# Cep104 (Centrosomal protein of 104 kDa) in Mus musculus

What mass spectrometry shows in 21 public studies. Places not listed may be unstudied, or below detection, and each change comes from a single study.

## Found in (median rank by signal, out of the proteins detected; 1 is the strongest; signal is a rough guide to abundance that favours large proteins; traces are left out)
C2C12 cells	no. 650 of 7200 (1 study)
IMG microglial cells	no. 3400 of 7700 (2 studies, 2400 to 4400)
NIH-3T3 cells	no. 3300 of 5700 (1 study)
epididymal white adipose tissue	no. 3100 of 4800 (1 study)
retina	no. 4200 of 7300 (1 study)
cortical neurons	no. 4200 of 6900 (1 study)
pelvis	no. 4100 of 6100 (1 study)
striatum	no. 5000 of 8300 (2 studies, 4200 to 5700)
posterior presomitic mesoderm	no. 4900 of 7400 (1 study)
gonadal white adipocytes	no. 5100 of 7600 (1 study)
testis	no. 5300 of 8400 (1 study)
somites	no. 5100 of 7500 (1 study)
anterior presomitic mesoderm	no. 5200 of 7500 (1 study)
glomeruli	no. 6200 of 9700 (1 study)
brain	no. 6400 of 9400 (3 studies, 4600 to 6800)

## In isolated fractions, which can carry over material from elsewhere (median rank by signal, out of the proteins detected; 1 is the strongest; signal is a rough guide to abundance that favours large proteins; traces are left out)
C2C12 cells, cytoplasm	no. 740 of 6900 (1 study)
C2C12 cells, nucleus	no. 880 of 5800 (1 study)

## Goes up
trametinib plus nintedanib (7 days) vs untreated [secreted proteins in concentrated culture supernatant of mouse 9091 pancreatic cancer cells]: 1.6-fold (n=3)
Rbm20 R636Q knock-in vs wild type [NP-40 soluble fraction of left ventricles of 14-17 week old mice]: 1.4-fold (n=6)
zygotene vs leptotene spermatocytes [sorted male germ cells from mouse testis]: quantified only in Zygotene (n=3)

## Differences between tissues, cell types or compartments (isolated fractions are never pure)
lung vs liver [Mus musculus membranes]: 180-fold lower (n=3)